## Zymomonas mobilis ZMO1260 TonB-dependent receptor

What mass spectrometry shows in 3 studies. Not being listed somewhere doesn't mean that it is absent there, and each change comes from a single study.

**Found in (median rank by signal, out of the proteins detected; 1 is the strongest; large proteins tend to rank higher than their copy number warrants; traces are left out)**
cultured cells — rank 860 of 1500 (3 studies, 660 to 1000)

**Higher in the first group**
Zymomonas mobilis ZM4 cells grown in minimal medium with glucose vs Zymomonas mobilis ZM4 cells grown in rich medium with glucose; minimal vs rich medium, anaerobic, growth phase: quantified only in MMG anaerobic growth (n=3)
Zymomonas mobilis ZM4 cells grown in minimal medium with glucose vs Zymomonas mobilis ZM4 cells grown in rich medium with glucose; minimal vs rich medium, anaerobic, stationary phase: quantified only in MMG anaerobic stationary (n=3)

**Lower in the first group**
anaerobic minimal-medium cultures of Zymomonas mobilis ZM4 grown on glucose; 6 h vs first sample during ammonium-limited shift to N2 fixation: 1.8x (n=3)
Zymomonas mobilis ZM4 cultures grown anaerobically; 25% hydrolysate vs minimal medium: 9.4x (n=3)
Zymomonas mobilis ZM4 cultures grown anaerobically; 50% hydrolysate vs minimal medium: 130x (n=3)
Zymomonas mobilis ZM4 cultures grown anaerobically; 100% hydrolysate vs minimal medium: 140x (n=3)
Zymomonas mobilis ZM4 cultures grown anaerobically; 0.8 M ethanol vs untreated minimal medium: 2.7x (n=3); this study has 2 more such comparisons